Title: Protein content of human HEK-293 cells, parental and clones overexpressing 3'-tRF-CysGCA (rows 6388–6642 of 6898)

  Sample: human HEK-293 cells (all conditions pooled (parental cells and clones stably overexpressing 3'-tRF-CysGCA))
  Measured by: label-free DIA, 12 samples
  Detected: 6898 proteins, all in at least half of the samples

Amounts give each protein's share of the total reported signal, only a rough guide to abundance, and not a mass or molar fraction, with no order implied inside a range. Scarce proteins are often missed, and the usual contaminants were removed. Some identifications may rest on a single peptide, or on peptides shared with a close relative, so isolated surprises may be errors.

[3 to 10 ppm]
ABCD4 [O14678]; ADGRG2 [Q8IZP9]; AGRN [O00468]; AIG1 [Q9NVV5]; ANTXR2 [P58335]; AP4S1 [Q9Y587]; AP5M1 [Q9H0R1]; AP5S1 [Q9NUS5]; ARFRP1 [Q13795]; ARHGAP12 [Q8IWW6]; ARL14EP [Q8N8R7]; ARRB1 [P49407]; ATCAY/BNIP2 [Q86WG3].
ATF3 [P18847]; ATG4C [Q96DT6]; ATXN7L3 [Q14CW9]; BACH1 [O14867]; BAP1 [Q92560]; BLTP3B [A0JNW5]; BNIP2 [Q12982]; BNIP3L [O60238]; BRD9 [Q9H8M2]; BRF1 [Q92994]; C19orf25 [Q9UFG5]; C3orf38 [Q5JPI3]; CBX2 [Q14781].
CCDC85C [A6NKD9]; CCN1 [O00622]; CDC37L1 [Q7L3B6]; CDC7 [O00311]; CENPU [Q71F23]; CHCHD5 [Q9BSY4]; CHFR [Q96EP1]; CMTM6 [Q9NX76]; CNTN1 [Q12860]; COBLL1 [Q53SF7]; COL18A1 [P39060]; CRTC3 [Q6UUV7]; CYP46A1 [Q9Y6A2].
DGLUCY [Q7Z3D6]; DNAH8 [Q96JB1]; DNAJB14 [Q8TBM8]; DNAJC6 [O75061]; DOCK5 [Q9H7D0]; DPY19L3 [Q6ZPD9]; EAF1 [Q96JC9]; EEF2K [O00418]; EPDR1 [Q9UM22]; ERCC5 [P28715]; ESCO2 [Q56NI9]; EVI5 [O60447]; FAM171A1/FAM171A2 [Q5VUB5].
FAS [P25445]; FGD1 [P98174]; FOXA1 [P55317]; GATAD1 [Q8WUU5]; GBA2 [Q9HCG7]; GEN1 [Q17RS7]; GID4 [Q8IVV7]; GIGYF1 [O75420]; GLRX [P35754]; GMIP [Q9P107]; GMPR [P36959]; GOLGA1 [Q92805]; GPAT3 [Q53EU6].
GPM6B [Q13491]; GULP1 [Q9UBP9]; H2AC4/H2AC25/H2AC6 [P04908]; HABP4 [Q5JVS0]; HECTD4 [Q9Y4D8]; HMG20B [Q9P0W2]; HMGN3 [Q15651]; HOMER1 [Q86YM7]; HOXA9 [P31269]; HOXC9 [P31274]; HYCC2 [Q8IXS8]; ICA1 [Q05084]; IFI16 [Q16666].
IFT70A/IFT70B [Q86WT1]; IGSF3 [O75054]; IGSF8 [Q969P0]; IMPA2 [O14732]; INTS6 [Q9UL03]; IQSEC1 [Q6DN90]; IRF6 [O14896]; JAK2 [O60674]; KANK2 [Q63ZY3]; KATNAL1 [Q9BW62]; KCNAB2 [Q13303]; KCTD3 [Q9Y597]; KIF18A [Q8NI77].
KLHL26 [Q53HC5]; KMT2A [Q03164]; KNL1 [Q8NG31]; LAPTM4B [Q86VI4]; LARP1B [Q659C4]; LCMT2 [O60294]; LIMD1 [Q9UGP4]; LMBR1L/LMBR1 [Q6UX01]; LMBRD2 [Q68DH5]; LRIF1 [Q5T3J3]; LRIG2 [O94898]; LZTR1 [Q8N653]; MAGI1 [Q96QZ7].
MAML1 [Q92585]; MAP9 [Q49MG5]; MAPK7 [Q13164]; MBOAT2 [Q6ZWT7]; MCC [P23508]; MCM10 [Q7L590]; MCM9 [Q9NXL9]; MEGF8 [Q7Z7M0]; MEX3C [Q5U5Q3]; MFSD6 [Q6ZSS7]; MGAT5 [Q09328]; MICA [Q29983]; MKRN1 [Q9UHC7].
MLLT6 [P55198]; MMACHC [Q9Y4U1]; MOB3A [Q96BX8]; MPLKIP [Q8TAP9]; MRM1 [Q6IN84]; MTG2 [Q9H4K7]; MYL6B [P14649]; NCOA2 [Q15596]; NCOA3 [Q9Y6Q9]; NDFIP2 [Q9NV92]; NFKBIE [O00221]; NFX1 [Q12986]; NR2C1 [P13056].
NRCAM [Q92823]; NSL1 [Q96IY1]; NT5DC3 [Q86UY8]; NUS1 [Q96E22]; OAS3 [Q9Y6K5]; OSBPL10 [Q9BXB5]; OTUD3 [Q5T2D3]; PARP12 [Q9H0J9]; PDE4D [Q08499]; PEX16 [Q9Y5Y5]; PHF1 [O43189]; PIAS3/PIAS2 [Q9Y6X2]; PIK3R1 [P27986].
PIKFYVE [Q9Y2I7]; PKIG [Q9Y2B9]; PKMYT1 [Q99640]; PLCD3 [Q8N3E9]; PLEKHA7 [Q6IQ23]; PLXDC2 [Q6UX71]; PMS2P11 [Q13670]; PNMA1 [Q8ND90]; POGK [Q9P215]; PPFIA3 [O75145]; PPP1R9A [Q9ULJ8]; PRDM10 [Q9NQV6]; PRKAB2 [O43741].
PSTPIP2 [Q9H939]; PUSL1 [Q8N0Z8]; RAB43 [Q86YS6]; RALGPS2 [Q86X27]; RBPMS [Q93062]; RGL2 [O15211]; RHBDD1 [Q8TEB9]; RLIM [Q9NVW2]; RMI1 [Q9H9A7]; RND3 [P61587]; RNF10 [Q8N5U6]; RNF169 [Q8NCN4]; RNF170 [Q96K19].
RNF7 [Q9UBF6]; RPL22L1 [Q6P5R6]; RUNX2/RUNX3 [Q13950]; S100A16 [Q96FQ6]; SAMD4A/SAMD4B [Q9UPU9]; SARAF [Q96BY9]; SDK2 [Q58EX2]; SERGEF [Q9UGK8]; SEZ6L2 [Q6UXD5]; SH3PXD2B [A1X283]; SHROOM1 [Q2M3G4]; SIN3B [O75182]; SLC12A6 [Q9UHW9].
SLC25A32 [Q9H2D1]; SLC26A6 [Q9BXS9]; SLC2A13 [Q96QE2]; SLC35A1 [P78382]; SLC35C2 [Q9NQQ7]; SLC35F2 [Q8IXU6]; SLC6A8 [P48029]; SLC6A9 [P48067]; SMTN [P53814]; SNX24 [Q9Y343]; SNX29P2/SNX29 [Q8IUI4]; SP3 [Q02447]; SPHK2 [Q9NRA0].
SPINDOC [Q9BUA3]; SPOP [O43791]; SPPL3 [Q8TCT6]; SSBP3 [Q9BWW4]; SSH3 [Q8TE77]; ST7 [Q9NRC1]; STK33 [Q9BYT3]; SUMF1 [Q8NBK3]; SUPT20H [Q8NEM7]; SUV39H1 [O43463]; SZRD1 [Q7Z422]; TADA3 [O75528]; TAL1 [P17542].
TAPT1 [Q6NXT6]; TBC1D1 [Q86TI0]; TBC1D22B [Q9NU19]; TCTN3 [Q6NUS6]; TECPR1 [Q7Z6L1]; TEPSIN [Q96N21]; TFDP1 [Q14186]; TMEM208 [Q9BTX3]; TMEM87B [Q96K49]; TMLHE [Q9NVH6]; TP73 [O15350]; TRAF4 [Q9BUZ4]; TRAF7 [Q6Q0C0].
TRIAP1 [O43715]; TRUB2 [O95900]; TSEN2 [Q8NCE0]; TTC33 [Q6PID6]; TTC39A [Q5SRH9]; UBE2F [Q969M7]; UBE3D [Q7Z6J8]; UBIAD1 [Q9Y5Z9]; UNC93B1 [Q9H1C4]; USP12/USP46 [O75317]; UTP11 [Q9Y3A2]; VAMP4 [O75379]; VANGL2 [Q9ULK5].
WDR47 [O94967]; WIPF3 [A6NGB9]; WIPI1 [Q5MNZ9]; WNT5B/WNT5A [Q9H1J7]; WWOX [Q9NZC7]; WWP1 [Q9H0M0]; YAE1 [Q9NRH1]; ZBTB7A [O95365]; ZBTB9 [Q96C00]; ZCCHC9 [Q8N567]; ZFYVE21 [Q9BQ24]; ZIC4/ZIC1/ZIC2/… [Q8N9L1]; ZKSCAN1 [P17029].
ZNF106 [Q9H2Y7]; ZNF141/ZNF85/ZNF808/… [Q15928]; ZNF143 [P52747]; ZNF264/ZNF543/ZNF460 [O43296]; ZNF362 [Q5T0B9]; ZNF431/ZNF430/ZNF714 [Q8TF32]; ZNFX1 [Q9P2E3]; ZRSR2P1/ZRSR2 [Q15695].